**Interaction partners of FLAG-tagged DIDO1 in human HEK293T cells**

The DIDO gene gives rise to three isoforms, DIDO1, DIDO2 and DIDO3, which share an N-terminal part with a PHD finger. Only the longest, DIDO3, carries the SPOC domain that docks onto RNA polymerase II phosphorylated on serine-2 of its C-terminal domain. Here the short isoform, DIDO1, was transiently overexpressed with a 3xFLAG tag in HEK293T cells and pulled down with anti-FLAG beads, and its co-purifying proteins were compared with an empty-vector pull-down.

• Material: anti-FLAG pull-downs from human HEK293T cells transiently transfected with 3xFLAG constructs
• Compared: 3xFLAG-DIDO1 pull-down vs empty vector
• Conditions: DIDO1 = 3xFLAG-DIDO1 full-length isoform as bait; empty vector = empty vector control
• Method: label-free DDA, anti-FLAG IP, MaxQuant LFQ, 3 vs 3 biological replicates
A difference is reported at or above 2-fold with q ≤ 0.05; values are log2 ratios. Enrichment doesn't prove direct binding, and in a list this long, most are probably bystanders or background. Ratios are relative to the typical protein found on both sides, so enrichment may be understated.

Of 795 proteins compared, 105 were enriched.

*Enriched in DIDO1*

| Gene name | Description | Log2 fold change |
| --- | --- | --- |
| MACROH2A1 | Core histone macro-H2A.1 | +11.7 |
| DIDO3_exon3 |  | +11.5 |
| H2AZ2/H2AZ1 | Histone H2A.V | +9.8 |
| C1QBP | Complement component 1 Q subcomponent-binding protein, mitochondrial | +9.0 |
| H2BC11 | Histone H2B type 1-J | +7.6 |
| CSNK2A2 | Casein kinase II subunit alpha' | +7.0 |
| DEK | Protein DEK | +6.9 |
| H2BC12 | Histone H2B type 1-K | +6.7 |
| H2AC14/H2AC12/H2AJ/… | Histone H2A type 1-J | +6.7 |
| CSNK2B | Casein kinase II subunit beta | +6.5 |
| CSNK2A1/CSNK2A3 | Casein kinase II subunit alpha | +6.5 |
| H4C1 | Histone H4 | +6.3 |
| H3C15 | Histone H3.2 | +6.0 |
| HIRIP3 | HIRA-interacting protein 3 | +5.5 |
| RBBP7 | Histone-binding protein RBBP7 | +5.4 |
| KPNA1 | Importin subunit alpha-5 | +5.0 |
| HSPA9 | Stress-70 protein, mitochondrial | +4.7 |
| HCFC1 | Host cell factor 1 | +4.6 |
| PARP1 | Poly [ADP-ribose] polymerase 1 | +4.2 |
| PPP2CA | Serine/threonine-protein phosphatase 2A catalytic subunit alpha isoform | +3.9 |
| HSPA1B/HSPA1A | Heat shock 70 kDa protein 1B | +3.9 |
| PSIP1 | PC4 and SFRS1-interacting protein | +3.8 |
| RPL28 | Large ribosomal subunit protein eL28 | +3.7 |
| RBBP4 | Histone-binding protein RBBP4 | +3.6 |
| HSPA8 | Heat shock cognate 71 kDa protein | +3.6 |
| YBX1 | Y-box-binding protein 1 | +3.5 |
| PPP2R1A | Serine/threonine-protein phosphatase 2A 65 kDa regulatory subunit A alpha isoform | +3.3 |
| CBX5 | Chromobox protein homolog 5 | +3.3 |
| HSPA5 | Endoplasmic reticulum chaperone BiP | +3.3 |
| PPP2R2A | Serine/threonine-protein phosphatase 2A 55 kDa regulatory subunit B alpha isoform | +3.2 |
| HSPA4 | Heat shock 70 kDa protein 4 | +3.2 |
| GRN | Progranulin | +3.2 |
| HSPA4L | Heat shock 70 kDa protein 4L | +2.9 |
| ZNF512 | Zinc finger protein 512 | +2.8 |
| HDGFL2 | Hepatoma-derived growth factor-related protein 2 | +2.8 |
| NAP1L1 | Nucleosome assembly protein 1-like 1 | +2.6 |
| ZNF280C | Zinc finger protein 280C | +2.6 |
| HSPH1 | Heat shock protein 105 kDa | +2.6 |
| SRPK1 | SRSF protein kinase 1 | +2.4 |
| SUPT16H | FACT complex subunit SPT16 | +2.3 |
| SSRP1 | FACT complex subunit SSRP1 | +2.3 |
| CBX3 | Chromobox protein homolog 3 | +2.0 |
| XRCC6 | X-ray repair cross-complementing protein 6 | +2.0 |
| AIFM1 | Apoptosis-inducing factor 1, mitochondrial | +1.8 |
| CMAS | N-acylneuraminate cytidylyltransferase | +1.8 |
| RPS27A | Ubiquitin-ribosomal protein eS31 fusion protein | +1.8 |
| MSH2 | DNA mismatch repair protein Msh2 | +1.7 |
| H1-2 | Histone H1.2 | +1.7 |
| XRCC5 | X-ray repair cross-complementing protein 5 | +1.7 |
| PKM | Pyruvate kinase PKM | +1.7 |
| TUBA1A/TUBA3D/TUBA3C/… | Tubulin alpha-1A chain | +1.6 |
| HLTF | Helicase-like transcription factor | +1.5 |
| RRP1 | Ribosomal RNA processing protein 1 homolog A | +1.5 |
| LRRC59 | Leucine-rich repeat-containing protein 59 | +1.4 |
| KPNA2 | Importin subunit alpha-1 | +1.4 |
| LIG3 | DNA ligase 3 | +1.4 |
| CHTOP | Chromatin target of PRMT1 protein | +1.4 |
| RPL34 | Large ribosomal subunit protein eL34 | +1.4 |
| PHGDH | D-3-phosphoglycerate dehydrogenase | +1.3 |
| HSPD1 | 60 kDa heat shock protein, mitochondrial | +1.3 |
| YWHAQ | 14-3-3 protein theta | +1.3 |
| RPL32 | Large ribosomal subunit protein eL32 | +1.3 |
| HMGA1 | High mobility group protein HMG-I/HMG-Y | +1.2 |
| RPL13 | Large ribosomal subunit protein eL13 | +1.2 |
| YWHAB | 14-3-3 protein beta/alpha | +1.2 |
| YWHAZ | 14-3-3 protein zeta/delta | +1.2 |
| MAGED2 | Melanoma-associated antigen D2 | +1.2 |
| PRDX2 | Peroxiredoxin-2 | +1.2 |
| PRDX3 | Thioredoxin-dependent peroxide reductase, mitochondrial | +1.2 |
| PPM1G | Protein phosphatase 1G | +1.2 |
| MECP2 | Methyl-CpG-binding protein 2 | +1.2 |
| PCNA | Proliferating cell nuclear antigen | +1.2 |
| YWHAE | 14-3-3 protein epsilon | +1.1 |
| TUBA1B/TUBA4A | Tubulin alpha-1B chain | +1.1 |
| TOP1 | DNA topoisomerase 1 | +1.1 |
| PGRMC1 | Membrane-associated progesterone receptor component 1 | +1.1 |
| MSH6 | DNA mismatch repair protein Msh6 | +1.0 |
| TARDBP | TAR DNA-binding protein 43 | +1.0 |
| LBR | Delta(14)-sterol reductase LBR | +1.0 |
| KPNB1 | Importin subunit beta-1 | +1.0 |

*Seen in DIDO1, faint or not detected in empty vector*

| Gene | Protein | Replicates detected |
| --- | --- | --- |
| MACROH2A2 | Core histone macro-H2A.2 | 3/3 |
| CHCHD2/CHCHD2P9 | Coiled-coil-helix-coiled-coil-helix domain-containing protein 2 | 3/3 |
| H2AC6/H2AC25/H2AC4 | Histone H2A type 1-C | 3/3 |
| BANF1 | Barrier-to-autointegration factor | 3/3 |
| HAT1 | Histone acetyltransferase type B catalytic subunit | 3/3 |
| HCFC2 | Host cell factor 2 | 3/3 |
| CHCHD4 | Mitochondrial intermembrane space import and assembly protein 40 | 3/3 |
| H2AX/H2AC1 | Histone H2AX | 3/3 |
| PARP2 | Poly [ADP-ribose] polymerase 2 | 3/3 |
| H2BC26 | Histone H2B type 3-B | 3/3 |
| ZNF706 | Zinc finger protein 706 | 3/3 |
| ZNF579 | Zinc finger protein 579 | 3/3 |
| CBX1 | Chromobox protein homolog 1 | 3/3 |
| CUL2 | Cullin-2 | 3/3 |
| GRPEL1 | GrpE protein homolog 1, mitochondrial | 3/3 |
| KPNA3 | Importin subunit alpha-4 | 3/3 |
| HMGA2 | High mobility group protein HMGI-C | 3/3 |
| HP1BP3 | Heterochromatin protein 1-binding protein 3 | 3/3 |
| CDK11B | Cyclin-dependent kinase 11B | 3/3 |
| SPTLC1 | Serine palmitoyltransferase 1 | 3/3 |
| PDS5A | Sister chromatid cohesion protein PDS5 homolog A | 3/3 |
| NOP58 | Nucleolar protein 58 | 3/3 |
| POLB | DNA polymerase beta | 3/3 |
| TBC1D4 | TBC1 domain family member 4 | 3/3 |
| DCAF1 | DDB1- and CUL4-associated factor 1 | 3/3 |

The most enriched partners are histones, led by macroH2A.1, H2A.Z, H2B, H3 and H4, together with histone chaperones and chromatin proteins (RBBP4, RBBP7, HIRIP3, HAT1, DEK, CBX5), all three casein kinase 2 subunits and PARP1. Several HSP70-family chaperones, including the ER and mitochondrial forms, are also enriched and likely reflect handling of the overexpressed bait rather than specific partners.